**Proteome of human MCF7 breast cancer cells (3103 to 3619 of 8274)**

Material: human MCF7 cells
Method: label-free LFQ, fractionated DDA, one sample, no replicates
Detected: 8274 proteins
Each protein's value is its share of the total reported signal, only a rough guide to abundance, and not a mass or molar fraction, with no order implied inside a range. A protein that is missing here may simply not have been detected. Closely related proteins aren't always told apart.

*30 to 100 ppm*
ABRAXAS2
ACSF3
ANK3
ANKFY1
ANKLE2
ANLN
ANXA9
APOO
ARFGEF2
ARHGAP5
ATG7
ATP2C1
ATP6V1H
BRD8
BRI3BP
BUD31
C8orf33
CCDC93
CD151
CDC23
CLPTM1L
CNPY4
COG1
COIL
CREBBP
CRYBG1
CWF19L1
DCK
DDT3
DERA
DLGAP5
DNAJC10
DOHH
DUSP3
DUSP4
EIPR1
EPB41
EXOC1
EXOSC1
EXOSC5
FAM50A
FAM83B
FRYL
GATC
GCC1
GID8
GINS4
GPD1L
GRHL2
GTF2E2
HDAC4
HELZ2
HIKESHI
HMGN4
HSBP1
IPO8
IWS1
K4EN11 – GAPDH
KDM5C
KIAA1671
KIF13B
KYAT3
LARS2
LYRM7
LZIC
MBD3
MIDEAS
MORC2
MRPL40
MRPS12
MRPS14
MRPS24
MRTFB
MSRA
MT-CO3
MVK
NBN
NCAPD3
NDUFAF4
NDUFB8
NIPBL
NOP10
NOP53
NUP58
ODR4
ORC4
OXR1
PBXIP1
PCCB
PCID2
PCNT
PLBD2
POGLUT3
POLR3A
PPIL2
PPP1R13B
PPP1R9B
PRPF39
PSME3IP1
PUM2
QKI
QRICH1
RAB5A
RAB9A
RABIF
RBBP6
RBM22
RBM38
RCC1L
RICTOR
RNASEH2A
RPE
RPS6KA4
RRAS2
SAP30BP
SCO2
SDHC
SETDB1
SH2D4A
SLC27A2
SLC38A2
SLC39A10
SNAP29
SNAPIN
SNX9
SP100
SPECC1
SQSTM1
SRBD1
SRGAP2
STAU2
STK11IP
SUN2
SYVN1
TAB1
TAF6
TAX1BP3
TBC1D10B
TBC1D5
TCF20
THOC7
TIMM8A
TMTC3
TRIP4
TSPYL5
TUBGCP3
UPF2
URB2
VAMP7
VIPAS39
VPS11
WDR26
WDR70
XRN1
YTHDC1
ZHX2
ZNF148
ZNF687

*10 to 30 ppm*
A0A1W2PRB8 – Cofactor required for Sp1 transcriptional activation subunit 6
AAR2
AARSD1
ABCC3
ABL1
ABT1
ACSS2
ACTR10
ADAM10
ALG13
ANAPC2
ANKRD50
ANKS1A
AP1G2
AP2A2
APIP
APPL1
AREG
ARFGAP3
ARGLU1
ARHGAP12
ARHGEF5
ARHGEF7
ARRB1
ASCC2
ASF1B
ATG16L1
ATG2B
ATG5
ATP6V1D
ATP9A
ATPAF2
B4GALT1
B7Z5V6 – Lysosomal alpha-glucosidase
BABAM1
BAG1
BAZ2A
BCAP29
BCL9L
BET1
BROX
BST2
BTAF1
BUD23
C12orf57
C2CD5
CAMK2G
CAMLG
CASP6
CASP8
CCDC117
CCDC43
CCNH
CCNK
CD276
CD58
CDC16
CDIPT
CDK7
CDK9
CENPF
CEP170B
CGAS
CHD6
CHDH
CHID1
CHRAC1
CIC
CLASP2
COA3
COG8
COMMD10
COMMD3-BMI1
COMMD5
COQ6
COQ9
CUL5
CUL7
CWC22
CXorf38
CYBA
D7RF68 – non-specific serine/threonine protein kinase
DBT
DDX52
DECR2
DHX40
DNAJB6
DNAJC19
DNMT3A
DNTTIP1
DPAGT1
DPCD
DYNC2H1
EED
EIF4E2
EIF4ENIF1
ELOA
ELP3
EMC4
EMC7
EMSY
ENDOD1
ENY2
EPHB4
ERCC2
ERCC3
ERGIC2
ERLEC1
ETFDH
EXOC8
FAM114A2
FAM177A1
FILIP1L
FOXK1
FRG1
FUCA2
FZD6
GALK2
GAPD
GCLM
GHITM
GLA
GMPR2
GNG12
GNL3L
GOLPH3
GOLPH3L
GPAA1
GPAM
GSK3A
GTF2B
HACL1
hCG_1994888
HLA-C
HPF1
HSPA13
HSPA1L
HTRA2
IRF3
ITGB5
ITGB6
IVNS1ABP
JMJD6
KIAA1217
KIAA2013
KIF21A
KIN
KNTC1
LGALSL
LIMS1
LPIN3
LRRC40
LTB4DH
LTV1
MAK16
MAN1A2
MAN1B1
MAN2C1
MAP1S
MAP4K5
MAP7D3
MAPK13
MARCHF5
MCFD2
MEAK7
MED14
MED23
METTL16
METTL26
MGME1
MIOS
MLH1
MNAT1
MORC3
MPHOSPH8
MPRIP
MRPL14
MRPL23
MRPL30
MRPL41
MRPS18C
MRPS28
MYO1E
MYO5B
NADK2
NBAS
NCAPG2
NCBP3
NCDN
NDC1
NDUFB1
NDUFB3
NDUFS7
NEDD4
NEU1
NFIC
NIPSNAP2
NMRAL1
NT5C3
NT5DC2
ORC2
OSBPL11
OSTF1
OTUD6B
OTUD7B
OTULIN
P3H1
PAAF1
PALS1
PANK4
PATJ
PATL1
PCCA
PDCD2L
PDE4DIP
PDF
PDK3
PDPR
PFKFB2
PHKG2
PI4KB
PISD
PKP4
PNKD
PNPLA6
POLE4
POLG
POLR2G
POLR2J/POLR2J2/POLR2J3
POM121C
POP7
PPIG
PPM1B
PPM1F
PPP1CC
PPP6R1
PREPL
PRKAG1
PRKRIP1
PRMT7
PRPF38B
PRPSAP1
PTP4A2
PURA
Q8IUI2 – MAZ protein
QPCTL
RAB27B
RAB43
RABAC1
RABGGTB
RABL3
RASA1
RBBP5
RBM6
RDH14
REXO4
RFC1
RFX1
RINT1
RIOX2
RMND1
RNGTT
RPP30
RPP40
RSBN1
RUSC1
SAMD1
SAP130
SBF1
SBNO1
SCARB2
SDF2
SERF2
SEZ6L2
SIAE
SIPA1L1
SLC25A15
SLC25A17
SLC35E1
SLC38A10
SMARCD1
SNTB2
SNX8
SPAG7
SPATS2
SPC24
SPECC1L
SPG21
SPINT2
SRXN1
STAM2
STAP2
STEAP3
STIM1
STK3
STRN4
SULF2
SUPT4H1
TAMM41
TANC2
TAOK3
TASOR2
TBC1D10A
TBC1D30
TFB2M
TFF1
THADA
TIA1
TIMELESS
TLE3
TLN2
TM7SF2
TMEM245
TMUB1
TOM1L2
TOR3A
TP53I3
TP53RK
TRADD
TRIM24
TRIM32
TRMT2A
TRMT6
TRUB1
TSC1
TTC4
TTC9C
TTN
UBA3
UBAP2
UBE2A
UBE2E2
UBE2Q1
UBE2V2
UBL5
UBLCP1
UNG
UPF3B
USP19
USP3
USP34
USP48
UTP11
VIRMA
VPS18
VPS25
VPS36
VPS50
VPS53
WASL
WDR48
XIAP
YIF1A
YIPF6
ZCCHC8
ZHX3
ZMYM4
ZNF48
ZZEF1